## TG 14:0_33:1

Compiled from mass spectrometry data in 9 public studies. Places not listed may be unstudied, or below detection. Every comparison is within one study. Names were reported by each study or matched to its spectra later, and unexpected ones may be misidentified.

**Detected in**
- blood plasma (Homo sapiens); 3 studies
- blood serum (Homo sapiens); 1 study
- umbilical cord blood plasma (Homo sapiens); 1 study
- MCF-7 cells (Homo sapiens); 1 study
- T-47D cells (Homo sapiens); 1 study
- A549 cells (Homo sapiens); 1 study
- bone marrow-derived macrophages (Mus musculus); 1 study
- liver (Mus musculus); 1 study

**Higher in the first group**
- bone marrow-derived macrophages from male C57BL/6J mice; TLR2 ligand (48 h) vs untreated: quantified only in TLR2 (n=4)
- bone marrow-derived macrophages from male C57BL/6J mice; TLR7 ligand (48 h) vs untreated: quantified only in TLR7 (n=4)
- bone marrow-derived macrophages from male C57BL/6J mice; TLR9 ligand (48 h) vs untreated: quantified only in TLR9 (n=4)
- bone marrow-derived macrophages from male C57BL/6J mice; TLR2 ligand (48 h) vs no ligand, both preloaded with acetylated LDL: 2x (n=4); this study has 4 more such comparisons
- bone marrow-derived macrophages differentiated in culture from C57BL/6J mice; TLR2 ligand (24 h) vs untreated: 1.6x (n=4)
- bone marrow-derived macrophages differentiated in culture from C57BL/6J mice; TLR3 ligand (24 h) vs untreated: 2.5x (n=4)
- bone marrow-derived macrophages differentiated in culture from C57BL/6J mice; TLR4 ligand (24 h) vs untreated: 2x (n=4)
- bone marrow-derived macrophages differentiated in culture from C57BL/6J mice; TLR7 ligand (24 h) vs untreated: 1.6x (n=4); this study has 6 more such comparisons
- bone marrow-derived macrophages from C57BL/6J mice; TLR2 ligand (48 h) vs untreated, wild type: quantified only in WT TLR2 (n=4)
- bone marrow-derived macrophages from C57BL/6J mice; TLR2 ligand (48 h) vs untreated, TRIF knockout: quantified only in TRIFKO TLR2 (n=4)
- bone marrow-derived macrophages from C57BL/6J mice; TLR2 ligand (48 h) vs untreated: 19x (n=4)
- bone marrow-derived macrophages from C57BL/6J mice; TLR3 ligand (48 h) vs untreated: 48x (n=4)
- bone marrow-derived macrophages from C57BL/6J mice; TLR4 ligand (48 h) vs untreated: 63x (n=4)
- bone marrow-derived macrophages from C57BL/6J mice; TLR7 ligand (48 h) vs untreated: 120x (n=4); this study has 2 more such comparisons
- bone marrow-derived macrophages from C57BL/6J mice, wild-type; interferon-beta vs untreated: 2.6x (n=4)
- bone marrow-derived macrophages from C57BL/6J mice, wild-type; interferon-gamma vs untreated: 6x (n=4)
- bone marrow-derived macrophages from C57BL/6J mice, wild-type; TLR3 ligand vs untreated: 14x (n=4)
- bone marrow-derived macrophages from C57BL/6J mice, wild-type; TLR4 ligand vs untreated: 33x (n=4); this study has 4 more such comparisons
- human MCF-7 breast cancer cells; giredestrant (1 nM, 7 days) vs DMSO: 1.6x (n=4)
- human MCF-7 breast cancer cells; giredestrant plus palbociclib (7 days) vs DMSO: 2.3x (n=4)

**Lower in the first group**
- human T-47D breast cancer cells; giredestrant plus palbociclib (7 days) vs DMSO: 1.9x (n=4)